Title: Hordeum vulgare A0A287M5E0 – Fructose-bisphosphate aldolase

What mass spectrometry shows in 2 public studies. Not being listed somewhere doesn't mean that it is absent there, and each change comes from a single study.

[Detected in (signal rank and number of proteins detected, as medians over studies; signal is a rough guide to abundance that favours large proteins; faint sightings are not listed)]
root tip [rank 69 of 3900 (1 study)]
root [rank 410 of 1900 (1 study)]
shoot [rank 670 of 1800 (1 study)]

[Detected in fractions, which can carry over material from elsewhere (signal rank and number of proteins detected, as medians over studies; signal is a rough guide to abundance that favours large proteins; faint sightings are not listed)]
root tip, chromosome-depleted fraction [rank 260 of 4200 (1 study)]